VIT_17s0000g02480 (EF-hand domain-containing protein), Vitis vinifera [D7SJA1]

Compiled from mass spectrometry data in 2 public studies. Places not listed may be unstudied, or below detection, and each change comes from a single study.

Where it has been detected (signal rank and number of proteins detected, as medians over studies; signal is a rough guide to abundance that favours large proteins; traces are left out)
berry skin (Vitis vinifera with Vitis labrusca) | no. 450 of 820 (1 study)
berry skin (Vitis vinifera with Vitis berlandieri with Vitis riparia) | no. 690 of 1000 (1 study)

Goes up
veraison vs pre-veraison, in berry mesocarp of Niagara Rosada grapevine: 28× (n=3)
post-veraison vs pre-veraison, in berry mesocarp of Niagara Rosada grapevine: 40× (n=3)